Desmin (DES), Equus caballus

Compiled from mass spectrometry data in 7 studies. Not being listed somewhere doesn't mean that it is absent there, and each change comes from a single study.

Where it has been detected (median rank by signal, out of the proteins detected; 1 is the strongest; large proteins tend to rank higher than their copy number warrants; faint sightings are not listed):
- right ventricle [no. 66 of 4600 (1 study)]
- myofibroblasts [no. 120 of 3200 (1 study)]
- superficial digital flexor tendon [no. 190 of 4600 (1 study)]
- left atrium [no. 160 of 3100 (3 studies, 36 to 640)]
- common digital extensor tendon [no. 180 of 3800 (1 study)]
- deep digital flexor tendon [no. 190 of 3900 (1 study)]
- right atrium [no. 340 of 3900 (2 studies, 32 to 650)]
- left ventricle [no. 680 of 3600 (2 studies, 200 to 1200)]
- articular cartilage [no. 1000 of 3000 (1 study)]

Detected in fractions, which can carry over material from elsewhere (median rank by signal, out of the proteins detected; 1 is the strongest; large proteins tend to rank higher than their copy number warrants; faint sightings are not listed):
- superficial digital flexor tendon, interfascicular matrix [no. 59 of 370 (1 study)]
- myofibroblasts, culture medium [no. 150 of 610 (1 study)]